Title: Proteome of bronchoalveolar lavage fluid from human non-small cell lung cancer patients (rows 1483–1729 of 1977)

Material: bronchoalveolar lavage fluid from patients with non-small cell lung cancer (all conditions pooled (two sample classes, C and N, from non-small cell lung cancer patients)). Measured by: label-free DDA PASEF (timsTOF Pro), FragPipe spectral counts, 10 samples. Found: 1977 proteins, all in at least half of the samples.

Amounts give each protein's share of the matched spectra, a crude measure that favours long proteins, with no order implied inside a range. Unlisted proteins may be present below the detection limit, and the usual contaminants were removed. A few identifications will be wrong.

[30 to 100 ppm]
Ig-like domain-containing protein (A0A0J9YY99); Mth938 domain-containing protein (AAMDC) [Q9H7C9]; Beta-actin-like protein 2 (ACTBL2) [Q562R1]; Alpha-centractin (ACTR1A) [P61163]; Adenosine kinase (ADK) [P55263]; 2-aminoethanethiol dioxygenase (ADO) [Q96SZ5]; Advanced glycosylation end product-specific receptor (AGER) [Q15109]; Arf-GAP domain and FG repeat-containing protein 1 (AGFG1) [P52594].
Protein AHNAK2 (AHNAK2) [Q8IVF2]; Activator of 90 kDa heat shock protein ATPase homolog 1 (AHSA1) [O95433]; Aquaporin-5 (AQP5) [P55064]; Rho GTPase-activating protein 30 (ARHGAP30) [Q7Z6I6]; Rho guanine nucleotide exchange factor 18 (ARHGEF18) [Q6ZSZ5]; Plasma membrane calcium-transporting ATPase 4 (ATP2B4) [P23634]; Bcl-2-like protein 15 (BCL2L15) [Q5TBC7]; 3'(2'),5'-bisphosphate nucleotidase 1 (BPNT1) [O95861].
Coiled-coil domain-containing protein 9 (CCDC9) [A0A2R8Y4Z8]; T-complex protein 1 subunit zeta (CCT6A) [P40227]; Platelet glycoprotein 4 (CD36) [P16671]; Creatine kinase B-type (CKB) [P12277]; Cartilage oligomeric matrix protein (COMP) [P49747]; Coatomer subunit gamma-1 (COPG1) [Q9Y678]; Interleukin-8 (CXCL8) [P10145]; Discoidin, CUB and LCCL domain-containing protein 2 (DCBLD2) [Q96PD2].
DnaJ homolog subfamily A member 1 (DNAJA1) [P31689]; DnaJ homolog subfamily B member 1 (DNAJB1) [P25685]; Dynamin-2 (DNM2) [P50570]; Docking protein 1 (DOK1) [Q99704]; Dihydropyrimidine dehydrogenase [NADP(+)] (DPYD) [Q12882]; Cytoplasmic dynein 1 light intermediate chain 2 (DYNC1LI2) [O43237]; Dynein light chain roadblock-type 1 (DYNLRB1) [Q9NP97]; Ephrin-B1 (EFNB1) [P98172].
Eukaryotic translation initiation factor 2 subunit 3 (EIF2S3) [P41091]; Eukaryotic translation initiation factor 4E (EIF4E) [P06730]; Eukaryotic translation initiation factor 4 gamma 1 (EIF4G1) [Q04637]; Coagulation factor XIII B chain (F13B) [P05160]; Fibrillin-1 (FBN1) [P35555]; Ficolin-1 (FCN1) [O00602]; Peptidyl-prolyl cis-trans isomerase FKBP5 (FKBP5) [Q13451]; Flotillin-1 (FLOT1) [O75955].
Ras GTPase-activating protein-binding protein 1 (G3BP1) [Q13283]; Gamma-aminobutyric acid receptor-associated protein (GABARAP) [O95166]; Glutathione hydrolase 5 proenzyme (GGT5) [P36269]; GTPase IMAP family member 4 (GIMAP4) [Q9NUV9]; Hepatitis A virus cellular receptor 2 (HAVCR2) [Q8TDQ0]; Host cell factor 1 (HCFC1) [P51610]; HLA class II histocompatibility antigen, DP alpha 1 chain (HLA-DPA1) [P20036]; HLA class II histocompatibility antigen, DP beta 1 chain (HLA-DPB1) [P04440].
Heterogeneous nuclear ribonucleoprotein R (HNRNPR) [O43390]; Haptoglobin-related protein (HPR) [P00739]; Isoamyl acetate-hydrolyzing esterase 1 homolog (IAH1) [Q2TAA2]; Immunoglobulin heavy variable 3-33 (IGHV3-33) [P01772]; Immunoglobulin kappa variable 1-9 (IGKV1-9) [A0A0C4DH69]; Immunoglobulin kappa variable 2-24 (IGKV2-24) [A0A0C4DH68]; Immunoglobulin lambda variable 3-9 (IGLV3-9) [A0A075B6K5]; Interleukin-1 receptor type 1 (IL1R1) [P14778].
IST1 homolog (IST1) [P53990]; T-cell immunomodulatory protein (ITFG1) [Q8TB96]; Inosine triphosphate pyrophosphatase (ITPA) [Q9BY32]; Low-density lipoprotein receptor class A domain-containing protein 1 (LDLRAD1) [Q5T700]; Lymphatic vessel endothelial hyaluronic acid receptor 1 (LYVE1) [Q9Y5Y7]; MAP7 domain-containing protein 1 (MAP7D1) [Q3KQU3]; Multiple inositol polyphosphate phosphatase 1 (MINPP1) [Q9UNW1]; Protein MIX23 (MIX23) [Q4VC31].
Melanophilin (MLPH) [Q9BV36]; Myosin-14 (MYH14) [Q7Z406]; Neural cell adhesion molecule 1 (NCAM1) [P13591]; Protein NDRG1 (NDRG1) [Q92597]; 5'(3')-deoxyribonucleotidase, cytosolic type (NT5C) [Q8TCD5]; Bis(5'-nucleosyl)-tetraphosphatase [asymmetrical] (NUDT2) [P50583]; Cleavage and polyadenylation specificity factor subunit 5 (NUDT21) [O43809]; Nuclear mitotic apparatus protein 1 (NUMA1) [Q14980].
Protein PBDC1 (PBDC1) [Q9BVG4]; Prefoldin subunit 2 (PFDN2) [Q9UHV9]; Prefoldin subunit 4 (PFDN4) [Q9NQP4]; Profilin-2 (PFN2) [P35080]; Gastricsin (PGC) [P20142]; PHD finger-like domain-containing protein 5A (PHF5A) [Q7RTV0]; Pirin (PIR) [O00625]; PITH domain-containing protein 1 (PITHD1) [Q9GZP4].
Plakophilin-1 (PKP1) [Q13835]; Periostin (POSTN) [Q15063]; POTE ankyrin domain family member J (POTEJ) [P0CG39]; Serine/threonine-protein phosphatase 2A catalytic subunit alpha isoform (PPP2CA) [P67775]; cAMP-dependent protein kinase catalytic subunit alpha (PRKACA) [P17612]; Ribose-phosphate pyrophosphokinase 1 (PRPS1) [P60891]; Proteasome subunit beta type-5 (PSMB5) [P28074]; Pituitary tumor-transforming gene 1 protein-interacting protein (PTTG1IP) [P53801].
Nicotinate-nucleotide pyrophosphorylase [carboxylating] (QPRT) [Q15274]; Ras-related protein Rab-3D (RAB3D) [O95716]; Ras-related protein Rab-8A (RAB8A) [P61006]; Ras-related protein Ral-B (RALB) [P11234]; RNA-binding protein Raly (RALY) [Q9UKM9]; Retinoic acid receptor responder protein 2 (RARRES2) [Q99969]; Reticulocalbin-1 (RCN1) [Q15293]; Rho-related GTP-binding protein RhoG (RHOG) [P84095].
RNA-binding protein RO60 (RO60) [P10155]; Large ribosomal subunit protein uL5 (RPL11) [P62913]; Large ribosomal subunit protein eL31 (RPL31) [P62899]; Large ribosomal subunit protein uL18 (RPL5) [P46777]; Large ribosomal subunit protein eL6 (RPL6) [Q02878]; Large ribosomal subunit protein uL30 (RPL7) [P18124]; Small ribosomal subunit protein uS15 (RPS13) [P62277]; RuvB-like 1 (RUVBL1) [Q9Y265].
Protein S100-A16 (S100A16) [Q96FQ6]; SAM domain-containing protein SAMSN-1 (SAMSN1) [Q9NSI8]; Secretoglobin family 1D member 1 (SCGB1D1) [O95968]; Retinoid-inducible serine carboxypeptidase (SCPEP1) [Q9HB40]; Secernin-1 (SCRN1) [Q12765]; Syndecan-1 (SDC1) [P18827]; Semaphorin-4D (SEMA4D) [Q92854]; Plasma serine protease inhibitor (SERPINA5) [P05154].
Serpin B5 (SERPINB5) [P36952]; Splicing factor 3B subunit 1 (SF3B1) [O75533]; SH3 domain-binding protein 1 (SH3BP1) [Q9Y3L3]; Protein shisa-5 (SHISA5) [Q8N114]; Sialic acid-binding Ig-like lectin 9 (SIGLEC9) [Q9Y336]; Sodium- and chloride-dependent neutral and basic amino acid transporter B(0+) (SLC6A14) [Q9UN76]; Submaxillary gland androgen-regulated protein 3A (SMR3A) [Q99954]; Staphylococcal nuclease domain-containing protein 1 (SND1) [Q7KZF4].
Spartin (SPART) [Q8N0X7]; Signal peptide peptidase-like 2A (SPPL2A) [Q8TCT8]; Steroid receptor RNA activator 1 (SRA1) [Q9HD15]; Serine/arginine-rich splicing factor 7 (SRSF7) [Q16629]; SCO-spondin (SSPOP) [A2VEC9]; Syntaxin-12 (STX12) [Q86Y82]; Tax1-binding protein 3 (TAX1BP3) [O14907]; Tight junction protein 2 (TJP2) [Q9UDY2].
Torsin-1A-interacting protein 1 (TOR1AIP1) [Q5JTV8]; Tropomyosin alpha-1 chain (TPM1) [P09493]; Tropomyosin beta chain (TPM2) [Q5TCU3]; Ubiquitin carboxyl-terminal hydrolase 5 (USP5) [P45974]; Vascular cell adhesion protein 1 (VCAM1) [P19320]; Tyrosine--tRNA ligase, cytoplasmic (YARS1) [P54577]; Zinc finger C2HC domain-containing protein 1A (ZC2HC1A) [Q96GY0].

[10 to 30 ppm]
Alcohol dehydrogenase class-3 (ADH5) [P11766]; Aflatoxin B1 aldehyde reductase member 2 (AKR7A2) [O43488]; DCC-interacting protein 13-alpha (APPL1) [Q9UKG1]; Arrestin domain-containing protein 1 (ARRDC1) [Q8N5I2]; Bifunctional purine biosynthesis protein ATIC (ATIC) [P31939]; V-type proton ATPase catalytic subunit A (ATP6V1A) [P38606]; Beta-secretase 2 (BACE2) [Q9Y5Z0]; Uncharacterized protein C1orf87 (C1orf87) [Q8N0U7]; Caspase-7 (CASP7) [P55210]; Core-binding factor subunit beta (CBFB) [Q13951]; C-C motif chemokine 21 (CCL21) [O00585]; Copper chaperone for superoxide dismutase (CCS) [O14618]; CMRF35-like molecule 8 (CD300A) [Q9UGN4]; CMRF35-like molecule 1 (CD300LF) [Q8TDQ1]; Cadherin-13 (CDH13) [P55290]; CUGBP Elav-like family member 2 (CELF2) [O95319]; Charged multivesicular body protein 2a (CHMP2A) [O43633]; C-type lectin domain family 4 member D (CLEC4D) [Q8WXI8]; Collagen alpha-1(IV) chain (COL4A1) [P02462]; Collagen alpha-3(V) chain (COL5A3) [P25940]; Coatomer subunit beta (COPB1) [P53618]; L-xylulose reductase (DCXR) [Q7Z4W1].
Dynein light chain Tctex-type 1 (DYNLT1) [P63172]; EH domain-binding protein 1-like protein 1 (EHBP1L1) [Q8N3D4]; Eukaryotic translation initiation factor 2 subunit 1 (EIF2S1) [P05198]; Eukaryotic translation initiation factor 3 subunit D (EIF3D) [O15371]; Protein enabled homolog (ENAH) [Q8N8S7]; Band 4.1-like protein 3 (EPB41L3) [Q9Y2J2]; Epsin-1 (EPN1) [Q9Y6I3]; Epidermal growth factor receptor substrate 15-like 1 (EPS15L1) [Q9UBC2]; Fibroblast growth factor receptor 1 (FGFR1) [P11362]; Tyrosine-protein kinase FRK (FRK) [P42685]; Secreted frizzled-related protein 3 (FRZB) [Q92765]; Glycine--tRNA ligase (GARS1) [P41250]; Glutamate--cysteine ligase regulatory subunit (GCLM) [P48507]; Guanine nucleotide-binding protein G(I)/G(S)/G(O) subunit gamma-12 (GNG12) [Q9UBI6]; Golgi integral membrane protein 4 (GOLIM4) [O00461]; Glutathione S-transferase Mu 3 (GSTM3) [P21266]; Histone H3-7 (H3-7) [Q5TEC6]; 3-hydroxyisobutyrate dehydrogenase, mitochondrial (HIBADH) [P31937]; 60 kDa heat shock protein, mitochondrial (HSPD1) [P10809]; Immunoglobulin heavy variable 3-20 (IGHV3-20) [A0A0C4DH32]; Immunoglobulin heavy variable 3-64 (IGHV3-64) [A0A075B6Q5]; Immunoglobulin kappa variable 2D-29 (IGKV2D-29) [A0A075B6S2].
Immunoglobulin kappa variable 6D-21 (IGKV6D-21) [A0A0A0MT36]; Immunoglobulin lambda variable 1-40 (IGLV1-40) [P01703]; Immunoglobulin lambda variable 2-11 (IGLV2-11) [P01706]; Immunoglobulin lambda variable 2-18 (IGLV2-18) [A0A075B6J9]; Interleukin-13 receptor subunit alpha-1 (IL13RA1) [P78552]; Integrin alpha-L (ITGAL) [P20701]; Importin subunit beta-1 (KPNB1) [Q14974]; Endoribonuclease LACTB2 (LACTB2) [Q53H82]; Laminin subunit alpha-5 (LAMA5) [O15230]; Ragulator complex protein LAMTOR3 (LAMTOR3) [Q9UHA4]; Glutathione S-transferase LANCL1 (LANCL1) [O43813]; Low-density lipoprotein receptor (LDLR) [P01130]; Lamin-B2 (LMNB2) [Q03252]; U6 snRNA-associated Sm-like protein LSm8 (LSM8) [O95777]; Dual specificity mitogen-activated protein kinase kinase 2 (MAP2K2) [P36507]; Multivesicular body subunit 12A (MVB12A) [Q96EY5]; Nucleosome assembly protein 1-like 1 (NAP1L1) [P55209]; Protein NDRG2 (NDRG2) [Q9UN36]; Nectin-1 (NECTIN1) [Q15223]; N-myc-interactor (NMI) [Q13287]; Oxysterol-binding protein 1 (OSBP) [P22059]; Paired immunoglobulin-like type 2 receptor alpha (PILRA) [Q9UKJ1].
Phosphatidylinositol transfer protein alpha isoform (PITPNA) [Q00169]; Phospholipase A2 (PLA2G1B) [P04054]; E3 ubiquitin-protein ligase PPP1R11 (PPP1R11) [O60927]; Protein kinase C delta type (PRKCD) [Q05655]; Brain-specific serine protease 4 (PRSS22) [Q9GZN4]; Prostate stem cell antigen (PSCA) [O43653]; Proteasome subunit beta type-6 (PSMB6) [P28072]; Ras-related protein Rab-21 (RAB21) [Q9UL25]; Ras-related protein Rab-8B (RAB8B) [Q92930]; Ras-related C3 botulinum toxin substrate 1 (RAC1) [P63000]; RNA-binding protein 3 (RBM3) [P98179]; E3 ubiquitin-protein ligase RNF213 (RNF213) [Q63HN8]; Large ribosomal subunit protein eL13 (RPL13) [P26373]; Large ribosomal subunit protein eL22 (RPL22) [P35268]; Ribosomal protein eS27-like (RPS27L) [Q71UM5]; U4/U6.U5 tri-snRNP-associated protein 1 (SART1) [O43290]; Ribosome maturation protein SBDS (SBDS) [Q9Y3A5]; Selenoprotein H (SELENOH) [Q8IZQ5]; Septin-11 (SEPTIN11) [Q9NVA2]; Sialic acid-binding Ig-like lectin 5 (SIGLEC5) [O15389]; Src kinase-associated phosphoprotein 2 (SKAP2) [O75563]; Solute carrier family 12 member 2 (SLC12A2) [P55011].
Sodium-coupled monocarboxylate transporter 1 (SLC5A8) [Q8N695]; Mitochondria-eating protein (SPATA18) [Q8TC71]; Kunitz-type protease inhibitor 2 (SPINT2) [O43291]; Serine/arginine repetitive matrix protein 2 (SRRM2) [Q9UQ35]; Serine/arginine-rich splicing factor 3 (SRSF3) [P84103]; Serine/threonine-protein kinase 10 (STK10) [O94804]; Small ubiquitin-related modifier 1 (SUMO1) [P63165]; Synapse-associated protein 1 (SYAP1) [Q96A49]; Transforming acidic coiled-coil-containing protein 1 (TACC1) [O75410]; Trefoil factor 2 (TFF2) [Q03403]; Triokinase/FMN cyclase (TKFC) [Q3LXA3]; Transmembrane protein 59 (TMEM59) [Q9BXS4]; Tumor protein p53-inducible protein 11 (TP53I11) [O14683]; Tetratricopeptide repeat protein 9A (TTC9) [Q92623]; Thioredoxin domain-containing protein 12 (TXNDC12) [O95881]; Thioredoxin reductase 2, mitochondrial (TXNRD2) [Q9NNW7]; Ubiquitin-conjugating enzyme E2 N (UBE2N) [P61088]; UBX domain-containing protein 10 (UBXN10) [Q96LJ8]; Villin-like protein (VILL) [O15195]; Vacuolar protein sorting-associated protein 37B (VPS37B) [Q9H9H4]; Vacuolar protein sorting-associated protein VTA1 homolog (VTA1) [Q9NP79]; WD repeat domain phosphoinositide-interacting protein 3 (WDR45B) [Q5MNZ6].
Serine/threonine-protein kinase WNK1 (WNK1) [Q9H4A3]; AN1-type zinc finger protein 6 (ZFAND6) [Q6FIF0].